== CFC21_008402 (Hyaluronan/mRNA-binding protein domain-containing protein) in Triticum aestivum ==

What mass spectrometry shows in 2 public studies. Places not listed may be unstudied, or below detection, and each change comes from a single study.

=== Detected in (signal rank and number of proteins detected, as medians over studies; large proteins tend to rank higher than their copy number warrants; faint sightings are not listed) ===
  leaf: rank 97 of 140 (1 study)
  yeast bread (Triticum aestivum with Saccharomyces cerevisiae): rank 940 of 1400 (1 study)
  sourdough bread (microbial community with Triticum aestivum): rank 1100 of 1800 (1 study)